# Homo sapiens cDNA FLJ55485, highly similar to Heat shock cognate 71 kDa protein (B4E1Q1)

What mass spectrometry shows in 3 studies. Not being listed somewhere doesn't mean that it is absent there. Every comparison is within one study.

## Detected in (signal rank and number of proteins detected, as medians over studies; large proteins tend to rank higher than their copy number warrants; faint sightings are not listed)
HEK293T cells | rank 4800 of 8100 (1 study)

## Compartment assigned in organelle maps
cytosol | HEK293 cells

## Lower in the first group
25 µM mitragynine (24 h) vs DMSO vehicle [human HT-29 colorectal adenocarcinoma cells]: quantified only in vehicle control (n=5)
50 µM mitragynine (24 h) vs DMSO vehicle [human HT-29 colorectal adenocarcinoma cells]: quantified only in vehicle control (n=5)